**Metabolites identified in cultured mouse brown adipocytes carrying an empty control vector**

Brown adipocytes were differentiated in culture from mouse precursor cells carrying an empty control vector, grown in unlabeled medium, and extracted with cold methanol for polar metabolite analysis. The work belongs to a study of how brown fat handles branched-chain amino acids (leucine, isoleucine and valine). In this study, these amino acids enter mitochondria through a carrier encoded by Slc25a44 and are broken down, passing their nitrogen on to glutamate and related compounds.

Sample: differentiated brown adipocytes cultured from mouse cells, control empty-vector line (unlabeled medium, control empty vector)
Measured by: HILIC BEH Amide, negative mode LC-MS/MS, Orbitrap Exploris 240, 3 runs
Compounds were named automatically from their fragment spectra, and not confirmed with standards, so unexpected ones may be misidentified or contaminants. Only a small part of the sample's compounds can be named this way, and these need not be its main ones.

2-Methylcitric acid  seen in 3 of 3 runs
Adenine  seen in 3 of 3 runs
CDP-ethanolamine  seen in 3 of 3 runs
Citric acid  seen in 3 of 3 runs
Deoxyuridine  seen in 3 of 3 runs
Glutamic acid  seen in 3 of 3 runs
Malic acid  seen in 3 of 3 runs
Meglutol  seen in 3 of 3 runs
N-Acetylglutamic acid  seen in 3 of 3 runs
N-Formylmethionine  seen in 3 of 3 runs
N-Lactoyl-phenylalanine  seen in 3 of 3 runs
Proline  seen in 3 of 3 runs
Pseudouridine  seen in 3 of 3 runs
Taurine  seen in 3 of 3 runs
Aminobenzoyl-glutamic acid  seen in 2 of 3 runs
Aspartic acid  seen in 2 of 3 runs
Indolelactic acid  seen in 2 of 3 runs
Lactic acid  seen in 2 of 3 runs
N-Lactoyl-valine  seen in 2 of 3 runs
UDP  seen in 2 of 3 runs
Uric acid  seen in 2 of 3 runs

Several identified compounds are downstream of branched-chain amino acid breakdown. 3-Hydroxy-3-methylglutarate (meglutol) comes from leucine, 2-methylcitrate forms from the propionyl-CoA that isoleucine and valine yield, and N-lactoyl-valine is a conjugate of valine itself. Glutamate and N-acetylglutamate, which can take up nitrogen from these amino acids, were also detected alongside TCA-cycle intermediates such as citrate and malate.